XP_003127050.1, cytochrome b-c1 complex subunit Rieske, mitochondrial in Sus scrofa

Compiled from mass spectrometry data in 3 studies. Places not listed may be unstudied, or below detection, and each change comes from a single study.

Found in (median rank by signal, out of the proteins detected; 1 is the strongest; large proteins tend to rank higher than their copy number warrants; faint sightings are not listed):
heart; rank 130 of 1300 (2 studies, 96 to 170)
skeletal muscle (upper arm); rank 250 of 1600 (1 study)
skeletal muscle (thigh); rank 260 of 1700 (1 study)
skeletal muscle; rank 320 of 1800 (2 studies, 220 to 420)
biceps femoris muscle; rank 280 of 910 (1 study)
triceps brachii muscle; rank 320 of 950 (1 study)
muscle satellite cells; rank 1700 of 2700 (1 study)

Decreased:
DMD exon 52 deletion vs wild type, younger than 1 week, in skeletal muscle of domestic pigs: 1.7x (n=4)